PA14_16830, DUF4197 domain-containing protein, Pseudomonas aeruginosa

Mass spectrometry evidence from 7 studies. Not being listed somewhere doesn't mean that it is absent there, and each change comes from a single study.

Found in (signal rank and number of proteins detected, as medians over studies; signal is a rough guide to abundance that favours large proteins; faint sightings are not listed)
• cultured cells; no. 1200 of 2700 (6 studies, 390 to 2700)

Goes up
• nutrient-replete growth vs 48 h nitrogen starvation [Pseudomonas aeruginosa UCBPP-PA14 cells in MOPS minimal medium]: 10× (n=4)
• 3 h vs 1 h of growth [Pseudomonas aeruginosa PA14 liquid cultures]: 1.8× (n=4)

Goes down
• 24 h carbon starvation (after nitrogen starvation) vs 48 h nitrogen starvation [Pseudomonas aeruginosa UCBPP-PA14 cells in MOPS minimal medium]: 3.4× (n=4)